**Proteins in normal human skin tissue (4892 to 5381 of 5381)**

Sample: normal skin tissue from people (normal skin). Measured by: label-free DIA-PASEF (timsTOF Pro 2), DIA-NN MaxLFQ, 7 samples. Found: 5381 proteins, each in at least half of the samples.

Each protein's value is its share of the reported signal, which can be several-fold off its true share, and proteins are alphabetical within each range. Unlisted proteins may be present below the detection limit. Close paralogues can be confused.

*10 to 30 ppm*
- Activin receptor type-1 (ACVR1)
- Actin filament-associated protein 1-like 2 (AFAP1L2)
- A-kinase anchor protein 8 (AKAP8)
- Anaphase-promoting complex subunit 5 (ANAPC5)
- Serine/threonine-protein phosphatase 6 regulatory ankyrin repeat subunit A (ANKRD28)
- AP-4 complex subunit beta-1 (AP4B1)
- AP-5 complex subunit zeta-1 (AP5Z1)
- Apoptotic protease-activating factor 1 (APAF1)
- Amyloid beta A4 precursor protein-binding family B member 1-interacting protein (APBB1IP)
- Cotranscriptional regulator ARB2A (ARB2A)
- Rho GTPase-activating protein 45 (ARHGAP45)
- Rho guanine nucleotide exchange factor 10 (ARHGEF10)
- AT-rich interactive domain-containing protein 1A (ARID1A)
- E3 ubiquitin-protein ligase ARIH2 (ARIH2)
- Activating signal cointegrator 1 complex subunit 1 (ASCC1)
- Arginyl-tRNA--protein transferase 1 (ATE1)
- Cyclic AMP-dependent transcription factor ATF-7 (ATF7)
- V-type proton ATPase subunit C 2 (ATP6V1C2)
- Probable phospholipid-transporting ATPase IIA (ATP9A)
- Ataxin-1-like (ATXN1L)
- Ataxin-2 (ATXN2)
- Beta-1,4-galactosyltransferase 1 (B4GALT1)
- Cholinesterase (BCHE)
- Beclin-1 (BECN1)
- Biogenesis of lysosome-related organelles complex 1 subunit 5 (BLOC1S5)
- Bromodomain-containing protein 3 (BRD3)
- C4b-binding protein beta chain (C4BPB)
- T-cell surface glycoprotein CD1a (CD1A)
- CD276 antigen (CD276)
- Cell division cycle protein 27 homolog (CDC27)
- Phosphatidate cytidylyltransferase 1 (CDS1)
- Cadherin EGF LAG seven-pass G-type receptor 1 (CELSR1)
- Cadherin EGF LAG seven-pass G-type receptor 2 (CELSR2)
- Centrosomal protein of 170 kDa protein B (CEP170B)
- Cilia- and flagella-associated protein 298 (CFAP298)
- Cingulin-like protein 1 (CGNL1)
- Chromodomain-helicase-DNA-binding protein 3 (CHD3)
- Creatine kinase M-type (CKM)
- CCR4-NOT transcription complex subunit 6-like (CNOT6L)
- CCR4-NOT transcription complex subunit 8 (CNOT8)
- C-reactive protein (CRP)
- Cartilage acidic protein 1 (CRTAC1)
- CREB-regulated transcription coactivator 1 (CRTC1)
- Spliceosome-associated protein CWC15 homolog (CWC15)
- Cytochrome P450 4F2 (CYP4F2)
- Cytochrome P450 4X1 (CYP4X1)
- Disabled homolog 2-interacting protein (DAB2IP)
- DDB1- and CUL4-associated factor 11 (DCAF11)
- DCN1-like protein 3 (DCUN1D3)
- ATP-dependent DNA helicase DDX31 (DDX31)
- Probable ATP-dependent RNA helicase DDX56 (DDX56)
- Dihydrofolate reductase (DHFR)
- Disco-interacting protein 2 homolog C (DIP2C)
- Disks large homolog 2 (DLG2)
- Dynein axonemal assembly factor 10 (DNAAF10)
- DnaJ homolog subfamily C member 21 (DNAJC21)
- 2-(3-amino-3-carboxypropyl)histidine synthase subunit 1 (DPH1)
- Cytoplasmic dynein 2 heavy chain 1 (DYNC2H1)
- EF-hand domain-containing protein D1 (EFHD1)
- EH domain-binding protein 1 (EHBP1)
- eIF-2-alpha kinase GCN2 (EIF2AK4)
- Elongator complex protein 6 (ELP6)
- Cytosolic endo-beta-N-acetylglucosaminidase (ENGASE)
- Bis(5'-adenosyl)-triphosphatase ENPP4 (ENPP4)
- Ephrin type-A receptor 2 (EPHA2)
- Ephrin type-B receptor 6 (EPHB6)
- General transcription and DNA repair factor IIH helicase subunit XPD (ERCC2)
- Espin (ESPN)
- Protein FAM83G (FAM83G)
- Fatty acyl-CoA reductase 1 (FAR1)
- Protocadherin Fat 1 (FAT1)
- RNA-binding protein FXR2 (FXR2)
- Frizzled-1 (FZD1)
- Polypeptide N-acetylgalactosaminyltransferase 16 (GALNT16)
- Polypeptide N-acetylgalactosaminyltransferase 3 (GALNT3)
- N-acetylgalactosaminyltransferase 7 (GALNT7)
- Transcriptional repressor p66-beta (GATAD2B)
- Bifunctional UDP-N-acetylglucosamine 2-epimerase/N-acetylmannosamine kinase (GNE)
- General transcription factor 3C polypeptide 5 (GTF3C5)
- Protein HID1 (HID1)
- 11-beta-hydroxysteroid dehydrogenase 1 (HSD11B1)
- Insulin-like growth factor-binding protein 2 (IGFBP2)
- Protein Red (IK)
- Inositol polyphosphate 4-phosphatase type II (INPP4B)
- Integrator complex subunit 6 (INTS6)
- Interferon regulatory factor 5 (IRF5)
- Integrin alpha-X (ITGAX)
- Bifunctional peptidase and (3S)-lysyl hydroxylase JMJD7 (JMJD7)
- Protein KHNYN (KHNYN)
- Importin subunit alpha-1 (KPNA2)
- Protein KRI1 homolog (KRI1)
- Lipid droplet-associated hydrolase (LDAH)
- Low-density lipoprotein receptor-related protein 10 (LRP10)
- Leucine-rich repeat-containing protein 17 (LRRC17)
- Volume-regulated anion channel subunit LRRC8A (LRRC8A)
- Lipolysis-stimulated lipoprotein receptor (LSR)
- Mitotic spindle assembly checkpoint protein MAD2A (MAD2L1)
- Mitogen-activated protein kinase kinase kinase 3 (MAP3K3)
- Mediator of RNA polymerase II transcription subunit 14 (MED14)
- Mediator of RNA polymerase II transcription subunit 17 (MED17)
- Mediator of RNA polymerase II transcription subunit 23 (MED23)
- Mixed lineage kinase domain-like protein (MLKL)
- Large ribosomal subunit protein mL48 (MRPL48)
- Small ribosomal subunit protein mS26 (MRPS26)
- Mitochondrial amidoxime reducing component 2 (MTARC2)
- Neuron navigator 1 (NAV1)
- Putative neutrophil cytosol factor 1B (NCF1B/NCF1)
- Protein arginine methyltransferase NDUFAF7, mitochondrial (NDUFAF7)
- Protein NEDD1 (NEDD1)
- Sialidase-1 (NEU1)
- Merlin (NF2)
- NF-kappa-B inhibitor beta (NFKBIB)
- NF-X1-type zinc finger protein NFXL1 (NFXL1)
- Nucleolar protein 11 (NOL11)
- Ribosome biogenesis protein NSA2 homolog (NSA2)
- Netrin-1 (NTN1)
- NEDD8 ultimate buster 1 (NUB1)
- Out at first protein homolog (OAF)
- Oxysterol-binding protein-related protein 5 (OSBPL5)
- Pantothenate kinase 2, mitochondrial (PANK2)
- Papilin (PAPLN)
- Protein mono-ADP-ribosyltransferase PARP12 (PARP12)
- Platelet-derived growth factor receptor-like protein (PDGFRL)
- PDZ domain-containing protein 8 (PDZD8)
- PHD finger protein 14 (PHF14)
- Phytanoyl-CoA hydroxylase-interacting protein (PHYHIP)
- Phosphatidylinositol 4-phosphate 3-kinase C2 domain-containing subunit beta (PIK3C2B)
- Phosphoinositide-3-kinase-interacting protein 1 (PIK3IP1)
- Phosphatidylinositol 5-phosphate 4-kinase type-2 beta (PIP4K2B)
- Phosphatidylinositol 4-phosphate 5-kinase type-1 alpha (PIP5K1A)
- Cytoplasmic phosphatidylinositol transfer protein 1 (PITPNC1)
- Urokinase plasminogen activator surface receptor (PLAUR)
- Phospholipase D1 (PLD1)
- Perilipin-2 (PLIN2)
- Plexin-C1 (PLXNC1)
- Phosphomannomutase 1 (PMM1)
- Serine/threonine-protein phosphatase 2A 56 kDa regulatory subunit beta isoform (PPP2R5B)
- Serine/threonine-protein phosphatase 4 regulatory subunit 2 (PPP4R2)
- Protein phosphatase PTC7 homolog (PPTC7)
- 5'-AMP-activated protein kinase subunit beta-1 (PRKAB1)
- Protein kinase C iota type (PRKCI)
- Major prion protein (PRNP)
- Proteasome assembly chaperone 1 (PSMG1)
- Proline-serine-threonine phosphatase-interacting protein 1 (PSTPIP1)
- Protein tyrosine phosphatase receptor type C-associated protein (PTPRCAP)
- Pseudouridine-5'-phosphatase (PUDP)
- Peroxisomal membrane protein 4 (PXMP4)
- Rab11 family-interacting protein 5 (RAB11FIP5)
- RAF proto-oncogene serine/threonine-protein kinase (RAF1)
- Ran-binding protein 10 (RANBP10)
- Ras-related protein Rap-2b (RAP2B)
- Rap guanine nucleotide exchange factor-like 1 (RAPGEFL1)
- RAS protein activator like-3 (RASAL3)
- Retinoblastoma-associated protein (RB1)
- Recombining binding protein suppressor of hairless (RBPJ)
- Regulator of G-protein signaling 14 (RGS14)
- Receptor-interacting serine/threonine-protein kinase 3 (RIPK3)
- Regulator of microtubule dynamics protein 2 (RMDN2)
- Ribonuclease pancreatic (RNASE1)
- Non-secretory ribonuclease (RNASE2)
- RNA polymerase II-associated protein 1 (RPAP1)
- RNA polymerase II-associated protein 3 (RPAP3)
- Large ribosomal subunit protein eL43 (RPL37A)
- Ribosomal protein S6 kinase beta-1 (RPS6KB1)
- Ras-related protein R-Ras2 (RRAS2)
- Syndecan-2 (SDC2)
- Selenoprotein F (SELENOF)
- SEC14 domain and spectrin repeat-containing protein 1 (SESTD1)
- Secreted frizzled-related protein 4 (SFRP4)
- SH3 and multiple ankyrin repeat domains protein 3 (SHANK3)
- Leucine-rich repeat protein SHOC-2 (SHOC2)
- SID1 transmembrane family member 2 (SIDT2)
- Solute carrier family 2, facilitated glucose transporter member 10 (SLC2A10)
- Sodium/hydrogen exchanger 1 (SLC9A1)
- Schlafen family member 11 (SLFN11)
- SAFB-like transcription modulator (SLTM)
- Structural maintenance of chromosomes protein 2 (SMC2)
- SURP and G-patch domain-containing protein 2 (SUGP2)
- TBC1 domain family member 2A (TBC1D2)
- TBC1 domain family member 24 (TBC1D24)
- Tubulin-specific chaperone E (TBCE)
- Ribosome quality control complex subunit TCF25 (TCF25)
- Protein THEMIS2 (THEMIS2)
- THO complex subunit 3 (THOC3)
- Tight junction-associated protein 1 (TJAP1)
- Toll-like receptor 2 (TLR2)
- Protein TMED8 (TMED8)
- Transmembrane protein 184C (TMEM184C)
- Transmembrane protein 201 (TMEM201)
- DNA topoisomerase 3-beta-1 (TOP3B)
- TOX high mobility group box family member 4 (TOX4)
- Tumor protein D53 (TPD52L1)
- E3 ubiquitin-protein ligase TRIM33 (TRIM33)
- TSC22 domain family protein 4 (TSC22D4)
- Thioredoxin domain-containing protein 9 (TXNDC9)
- Ubiquitin-associated domain-containing protein 1 (UBAC1)
- Upstream-binding protein 1 (UBP1)
- Ubiquitin domain-containing protein 2 (UBTD2)
- RING finger protein unkempt homolog (UNK)
- Unhealthy ribosome biogenesis protein 2 homolog (URB2)
- Ubiquitin carboxyl-terminal hydrolase 34 (USP34)
- U3 small nucleolar RNA-associated protein 14 homolog A (UTP14A)
- Proto-oncogene vav (VAV1)
- V-set and immunoglobulin domain-containing protein 8 (VSIG8)
- WD repeat-containing protein 35 (WDR35)
- WD repeat-containing protein 37 (WDR37)
- WD repeat-containing protein 74 (WDR74)
- E3 ubiquitin-protein ligase XIAP (XIAP)
- Xyloside xylosyltransferase 1 (XXYLT1)
- Xylulose kinase (XYLB)
- YTH domain-containing family protein 2 (YTHDF2)
- Tyrosine-protein kinase ZAP-70 (ZAP70)
- Zinc finger CCCH-type antiviral protein 1-like (ZC3HAV1L)
- Zinc finger CCHC domain-containing protein 3 (ZCCHC3)
- MYND-type zinc finger-containing chromatin reader ZMYND8 (ZMYND8)
- Zinc-regulated GTPase metalloprotein activator 1B (ZNG1B/ZNG1A)

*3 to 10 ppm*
- ATP-binding cassette sub-family A member 13 (ABCA13)
- ATP-binding cassette sub-family A member 6 (ABCA6)
- ATP-binding cassette sub-family D member 1 (ABCD1)
- Acyl-CoA dehydrogenase family member 10 (ACAD10)
- Acyl-coenzyme A thioesterase 11 (ACOT11)
- Acyl-coenzyme A thioesterase 8 (ACOT8)
- Activity-dependent neuroprotector homeobox protein (ADNP)
- 1-acyl-sn-glycerol-3-phosphate acyltransferase delta (AGPAT4)
- GDP-Man:Man(3)GlcNAc(2)-PP-Dol alpha-1,2-mannosyltransferase (ALG11)
- Alkaline phosphatase, tissue-nonspecific isozyme (ALPL)
- E3 ubiquitin-protein ligase AMFR (AMFR)
- Anthrax toxin receptor 2 (ANTXR2)
- ADP-ribosylation factor-related protein 1 (ARFRP1)
- Rho GTPase-activating protein 30 (ARHGAP30)
- Rho guanine nucleotide exchange factor 16 (ARHGEF16)
- ADP-ribosylation factor-like protein 6 (ARL6)
- Histone chaperone ASF1A (ASF1A)
- ATPase family AAA domain-containing protein 3A (ATAD3A)
- Phospholipid-transporting ATPase IF (ATP11B)
- Phospholipid-transporting ATPase IG (ATP11C)
- ATP synthase mitochondrial F1 complex assembly factor 1 (ATPAF1)
- Galactosylgalactosylxylosylprotein 3-beta-glucuronosyltransferase 3 (B3GAT3)
- Beta-1,3-glucosyltransferase (B3GLCT)
- Beta-1,4-galactosyltransferase 7 (B4GALT7)
- Transcription regulator protein BACH1 (BACH1)
- BBSome complex member BBS1 (BBS1)
- BBSome complex member BBS2 (BBS2)
- B-cell CLL/lymphoma 9-like protein (BCL9L)
- Dual E2 ubiquitin-conjugating enzyme/E3 ubiquitin-protein ligase BIRC6 (BIRC6)
- Biorientation of chromosomes in cell division protein 1-like 1 (BOD1L1)
- Nucleosome-remodeling factor subunit BPTF (BPTF)
- BRCA1-associated protein (BRAP)
- Protein Njmu-R1 (C17orf75)
- C5a anaphylatoxin chemotactic receptor 1 (C5AR1)
- Caskin-2 (CASKIN2)
- Caspase-10 (CASP10)
- Zinc finger protein castor homolog 1 (CASZ1)
- Girdin (CCDC88A)
- Scavenger receptor cysteine-rich type 1 protein M160 (CD163L1)
- Cdc42 effector protein 1 (CDC42EP1)
- Cyclin-dependent kinase 7 (CDK7)
- Cerebellar degeneration-related protein 2-like (CDR2L)
- Chromodomain-helicase-DNA-binding protein 2 (CHD2)
- Cysteine and histidine-rich domain-containing protein 1 (CHORDC1)
- Chondroitin sulfate synthase 1 (CHSY1)
- Inhibitor of nuclear factor kappa-B kinase subunit alpha (CHUK)
- Chloride intracellular channel protein 6 (CLIC6)
- Protein CMSS1 (CMSS1)
- Metal transporter CNNM3 (CNNM3)
- CCR4-NOT transcription complex subunit 11 (CNOT11)
- Contactin-associated protein 1 (CNTNAP1)
- 2-methoxy-6-polyprenyl-1,4-benzoquinol methylase, mitochondrial (COQ5)
- PGAP2-interacting protein (CWH43)
- Cytochrome P450 2U1 (CYP2U1)
- C-myc promoter-binding protein (DENND4A)
- Diacylglycerol O-acyltransferase 1 (DGAT1)
- Diacylglycerol kinase zeta (DGKZ)
- Putative pre-mRNA-splicing factor ATP-dependent RNA helicase DHX32 (DHX32)
- ATP-dependent RNA helicase DHX8 (DHX8)
- Deoxynucleotidyltransferase terminal-interacting protein 1 (DNTTIP1)
- Dedicator of cytokinesis protein 4 (DOCK4)
- Deoxyhypusine hydroxylase (DOHH)
- Dual specificity protein phosphatase 22 (DUSP22)
- Segment polarity protein dishevelled homolog DVL-3 (DVL3)
- Pikachurin (EGFLAM)
- Histone-lysine N-methyltransferase EHMT2 (EHMT2)
- Elongator complex protein 4 (ELP4)
- Autotaxin (ENPP2)
- Ephrin type-A receptor 1 (EPHA1)
- Endoplasmic reticulum-Golgi intermediate compartment protein 2 (ERGIC2)
- Protein EVI2B (EVI2B)
- Coagulation factor XIII B chain (F13B)
- Protein FAM177A1 (FAM177A1)
- FERM, ARHGEF and pleckstrin domain-containing protein 2 (FARP2)
- Phenylalanine--tRNA ligase, mitochondrial (FARS2)
- Fibroblast growth factor 2 (FGF2)
- Leucine-rich repeat transmembrane protein FLRT3 (FLRT3)
- Vascular endothelial growth factor receptor 1 (FLT1)
- Formin-binding protein 4 (FNBP4)
- Fos-related antigen 2 (FOSL2)
- Follistatin (FST)
- pre-rRNA 2'-O-ribose RNA methyltransferase FTSJ3 (FTSJ3)
- Neutral alpha-glucosidase C (GANC)
- Guanylate-binding protein 4 (GBP4)
- GRIP and coiled-coil domain-containing protein 2 (GCC2)
- Ganglioside-induced differentiation-associated protein 2 (GDAP2)
- Gem-associated protein 4 (GEMIN4)
- Ribosome-releasing factor 2, mitochondrial (GFM2)
- GTPase IMAP family member 7 (GIMAP7)
- Guanine nucleotide-binding protein G(I)/G(S)/G(O) subunit gamma-2 (GNG2)
- Vesicle transport protein GOT1B (GOLT1B)
- Glycerophosphocholine phosphodiesterase GPCPD1 (GPCPD1)
- GRB2-related adapter protein 2 (GRAP2)
- Guanylate cyclase soluble subunit alpha-2 (GUCY1A2)
- Granzyme K (GZMK)
- Histidine--tRNA ligase, mitochondrial (HARS2)
- HEAT repeat-containing protein 6 (HEATR6)
- 3'-5' exoribonuclease HELZ2 (HELZ2)
- Porphobilinogen deaminase (HMBS)
- Abasic site processing protein HMCES (HMCES)
- Heparanase (HPSE)
- Interferon-induced helicase C domain-containing protein 1 (IFIH1)
- Immunoglobulin superfamily DCC subclass member 4 (IGDCC4)
- Immunoglobulin superfamily member 10 (IGSF10)
- Interleukin-37 (IL37)
- Integrator complex subunit 2 (INTS2)
- Ras GTPase-activating-like protein IQGAP3 (IQGAP3)
- Inositol 1,4,5-triphosphate receptor associated 2 (IRAG2)
- Lysine-specific demethylase 2A (KDM2A)
- Kelch-like protein 22 (KLHL22)
- DNA ligase 4 (LIG4)
- Lipase maturation factor 1 (LMF1)
- Serine/threonine-protein kinase LMTK2 (LMTK2)
- Lon protease homolog 2, peroxisomal (LONP2)
- Acyl-CoA:lysophosphatidylglycerol acyltransferase 1 (LPGAT1)
- Transforming growth factor beta activator LRRC32 (LRRC32)
- Cell growth-regulating nucleolar protein (LYAR)
- LysM and putative peptidoglycan-binding domain-containing protein 2 (LYSMD2)
- Lysosomal-trafficking regulator (LYST)
- Mannosyl-oligosaccharide 1,2-alpha-mannosidase IB (MAN1A2)
- Mitogen-activated protein kinase 7 (MAPK7)
- MAP/microtubule affinity-regulating kinase 3 (MARK3)
- Microtubule-associated serine/threonine-protein kinase 4 (MAST4)
- Methyl-CpG-binding domain protein 2 (MBD2)
- Metallo-beta-lactamase domain-containing protein 1 (MBLAC1)
- Midasin (MDN1)
- Mediator of RNA polymerase II transcription subunit 15 (MED15)
- Molybdate-anion transporter (MFSD5)
- Mitochondrial genome maintenance exonuclease 1 (MGME1)
- Uroporphyrinogen-III synthase (Mgu)
- [F-actin]-monooxygenase MICAL3 (MICAL3)
- E3 ubiquitin-protein ligase Midline-1 (MID1)
- MIF4G domain-containing protein (MIF4GD)
- Matrix metalloproteinase-19 (MMP19)
- Matrix metalloproteinase-23 (MMP23B)
- Mortality factor 4-like protein 1 (MORF4L1)
- Small ribosomal subunit protein bS16m (MRPS16)
- Large ribosomal subunit protein mL65 (MRPS30)
- Small ribosomal subunit protein mS34 (MRPS34)
- Small ribosomal subunit protein mS35 (MRPS35)
- Myocardin-related transcription factor A (MRTFA)
- RNA-binding protein Musashi homolog 2 (MSI2)
- Unconventional myosin-If (MYO1F)
- Inactive N-acetylated-alpha-linked acidic dipeptidase-like protein 2 (NAALADL2)
- Nucleoporin NDC1 (NDC1)
- Nuclear distribution protein nudE-like 1 (NDEL1)
- Bifunctional heparan sulfate N-deacetylase/N-sulfotransferase 1 (NDST1)
- E3 ubiquitin-protein ligase NEDD4-like (NEDD4L)
- Neurofilament heavy polypeptide (NEFH)
- Neogenin (NEO1)
- NF-kappa-B-repressing factor (NKRF)
- Nucleoside diphosphate kinase, mitochondrial (NME4)
- Glycylpeptide N-tetradecanoyltransferase 2 (NMT2)
- Nucleolar protein 6 (NOL6)
- Nucleolar protein 9 (NOP9)
- Atrial natriuretic peptide receptor 2 (NPR2)
- Nuclear receptor 2C2-associated protein (NR2C2AP)
- N-terminal Xaa-Pro-Lys N-methyltransferase 1 (NTMT1)
- Cytosolic Fe-S cluster assembly factor NUBP1 (NUBP1)
- 8-oxo-dGDP phosphatase NUDT18 (NUDT18)
- FMR1-interacting protein NUFIP2 (NUFIP2)
- 2-oxoglutarate and iron-dependent oxygenase domain-containing protein 3 (OGFOD3)
- Origin recognition complex subunit 3 (ORC3)
- Oxysterol-binding protein-related protein 10 (OSBPL10)
- Oxysterol-binding protein-related protein 3 (OSBPL3)
- 3-oxoacyl-[acyl-carrier-protein] synthase, mitochondrial (OXSM)
- Prolyl 3-hydroxylase 3 (P3H3)
- p21-activated protein kinase-interacting protein 1 (PAK1IP1)
- Peptidyl-glycine alpha-amidating monooxygenase (PAM)
- Phosphorylated adapter RNA export protein (PHAX)
- Pleckstrin homology-like domain family B member 2 (PHLDB2)
- E3 SUMO-protein ligase PIAS1 (PIAS1)
- GPI ethanolamine phosphate transferase 2, catalytic subunit (PIGG)
- GPI ethanolamine phosphate transferase 3, catalytic subunit (PIGO)
- Phosphatidylinositol 4,5-bisphosphate 3-kinase catalytic subunit alpha isoform (PIK3CA)
- Membrane-associated phosphatidylinositol transfer protein 1 (PITPNM1)
- 1-phosphatidylinositol 4,5-bisphosphate phosphodiesterase beta-2 (PLCB2)
- Pleckstrin homology domain-containing family G member 3 (PLEKHG3)
- Pleckstrin homology domain-containing family M member 2 (PLEKHM2)
- Phospholipid phosphatase 2 (PLPP2)
- DNA polymerase delta subunit 3 (POLD3)
- DNA-directed RNA polymerase I subunit RPA49 (POLR1E)
- Protein O-linked-mannose beta-1,2-N-acetylglucosaminyltransferase 1 (POMGNT1)
- Ribonucleases P/MRP protein subunit POP1 (POP1)
- POU domain, class 2, transcription factor 2 (POU2F2/POU2F1/POU2F3)
- Liprin-alpha-3 (PPFIA3)
- Proline dehydrogenase 1, mitochondrial (PRODH)
- Phosphatidylglycerophosphatase and protein-tyrosine phosphatase 1 (PTPMT1)
- Pyrin domain-containing protein 1 (PYDC1)
- Glutamyl-tRNA(Gln) amidotransferase subunit A, mitochondrial (QRSL1)
- Ras-related protein Rab-22A (RAB22A)
- Rab GTPase-activating protein 1-like (RABGAP1L)
- Ras-related protein Ral-A (RALA)
- Ral GTPase-activating protein subunit alpha-1 (RALGAPA1)
- Ran-binding protein 6 (RANBP6)
- Ras GTPase-activating protein 3 (RASA3)
- RNA-binding protein 28 (RBM28)
- RNA-binding protein 5 (RBM5)
- RNA 3'-terminal phosphate cyclase-like protein (RCL1)
- Reticulocalbin-2 (RCN2)
- Receptor expression-enhancing protein 3 (REEP3)
- Ribosomal oxygenase 2 (RIOX2)
- Required for meiotic nuclear division protein 1 homolog (RMND1)
- RING finger protein 11 (RNF11)
- RNA-binding protein with serine-rich domain 1 (RNPS1)
- Inactive tyrosine-protein kinase transmembrane receptor ROR1 (ROR1)
- Remodeling and spacing factor 1 (RSF1)
- Protein SCAI (SCAI)
- Sodium channel protein type 7 subunit alpha (SCN7A)
- Selenoprotein M (SELENOM)
- O-phosphoseryl-tRNA(Sec) selenium transferase (SEPSECS)
- Splicing factor, suppressor of white-apricot homolog (SFSWAP)
- SH2 domain-containing protein 4A (SH2D4A)
- SH3 domain-binding glutamic acid-rich-like protein 2 (SH3BGRL2)
- SH3 domain-binding protein 5-like (SH3BP5L)
- Solute carrier family 2, facilitated glucose transporter member 3 (SLC2A3)
- Solute carrier family 35 member B1 (SLC35B1)
- Structural maintenance of chromosomes protein 5 (SMC5)
- Nonsense-mediated mRNA decay factor SMG8 (SMG8)
- SPARC-related modular calcium-binding protein 1 (SMOC1)
- Sphingomyelin phosphodiesterase 2 (SMPD2)
- Sorting nexin-29 (SNX29)
- Sorting nexin-30 (SNX30)
- VPS10 domain-containing receptor SorCS2 (SORCS2)
- Msx2-interacting protein (SPEN)
- StAR-related lipid transfer protein 13 (STARD13)
- Serine/threonine-protein kinase 17B (STK17B)
- Synaptojanin-2 (SYNJ2)
- Synergin gamma (SYNRG)
- Synaptotagmin-like protein 2 (SYTL2)
- Transcription initiation factor TFIID subunit 6 (TAF6)
- Transport and Golgi organization protein 6 homolog (TANGO6)
- TBC1 domain family member 8B (TBC1D8B)
- TATA box-binding protein-like 1 (TBPL1)
- TRPM8 channel-associated factor 1 (TCAF1)
- Transcription factor 12 (TCF12)
- Trichohyalin (TCHH)
- Tyrosyl-DNA phosphodiesterase 2 (TDP2)
- Tectonin beta-propeller repeat-containing protein 2 (TECPR2)
- THO complex subunit 7 (THOC7)
- Transmembrane protein 50A (TMEM50A)
- Torsin-4A (TOR4A)
- Two pore channel protein 1 (TPCN1)
- TNF receptor-associated factor 2 (TRAF2)
- Tripartite motif-containing protein 14 (TRIM14)
- Tripartite motif-containing protein 26 (TRIM26)
- TSC22 domain family protein 2 (TSC22D2)
- Tetratricopeptide repeat protein 22 (TTC22)
- Tetratricopeptide repeat protein 28 (TTC28)
- Tetratricopeptide repeat protein 4 (TTC4)
- Tetratricopeptide repeat protein 7B (TTC7B)
- Protein tweety homolog 3 (TTYH3)
- Gamma-tubulin complex component 4 (TUBGCP4)
- Gamma-tubulin complex component 6 (TUBGCP6)
- E3 ubiquitin-protein ligase UHRF2 (UHRF2)
- Ubiquitin carboxyl-terminal hydrolase 16 (USP16)
- Ubiquitin carboxyl-terminal hydrolase 25 (USP25)
- U3 small nucleolar RNA-associated protein 15 homolog (UTP15)
- Protein UXT (UXT)
- Guanine nucleotide exchange factor VAV2 (VAV2)
- Intermembrane lipid transfer protein VPS13A (VPS13A)
- Intermembrane lipid transfer protein VPS13D (VPS13D)
- V-set and immunoglobulin domain-containing protein 4 (VSIG4)
- WD repeat and FYVE domain-containing protein 3 (WDFY3)
- GATOR2 complex protein WDR24 (WDR24)
- WD repeat-containing protein 41 (WDR41)
- Protein Wnt-5a (WNT5A)
- Zinc finger and BTB domain-containing protein 20 (ZBTB20)
- Protein archease (ZBTB8OS)
- Zinc finger CCCH domain-containing protein 18 (ZC3H18)
- Zinc finger CCCH domain-containing protein 4 (ZC3H4)
- Zinc finger CCCH domain-containing protein 7B (ZC3H7B)

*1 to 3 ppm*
- Methyl-CpG-binding domain protein 3 (MBD3)
- MKI67 FHA domain-interacting nucleolar phosphoprotein (NIFK)